# Ovis aries JEQ12_011991, Tubulin beta chain

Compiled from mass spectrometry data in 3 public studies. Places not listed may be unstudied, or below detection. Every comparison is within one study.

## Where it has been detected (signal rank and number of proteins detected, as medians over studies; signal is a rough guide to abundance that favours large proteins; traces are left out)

lymphatic muscle cells  rank 140 of 770 (1 study)
liver  rank 2900 of 4800 (1 study)

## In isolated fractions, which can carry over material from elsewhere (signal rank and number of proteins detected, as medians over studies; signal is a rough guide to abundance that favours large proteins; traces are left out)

amniotic epithelial cells, culture medium  rank 150 of 2400 (1 study)
amniotic epithelial cells, microvesicle-depleted culture medium  rank 180 of 2100 (1 study)